40S ribosomal protein S17-like protein (CTHT_0037790), Chaetomium thermophilum

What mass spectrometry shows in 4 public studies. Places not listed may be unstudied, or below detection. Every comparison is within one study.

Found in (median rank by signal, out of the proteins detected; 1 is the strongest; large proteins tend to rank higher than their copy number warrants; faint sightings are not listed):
- cultured cells; no. 6 of 5000 (1 study)
- mycelium; no. 1200 of 3700 (1 study)

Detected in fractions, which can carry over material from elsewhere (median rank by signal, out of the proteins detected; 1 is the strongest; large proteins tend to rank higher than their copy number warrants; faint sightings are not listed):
- cultured cells, high-molecular-weight SEC fractions; no. 7 of 3000 (1 study)

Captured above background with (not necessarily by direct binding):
- Naa15 pull-down vs untagged wild-type control — IgG-Sepharose TAP pull-outs from mycelium of Chaetomium thermophilum — 3.8× (n=3)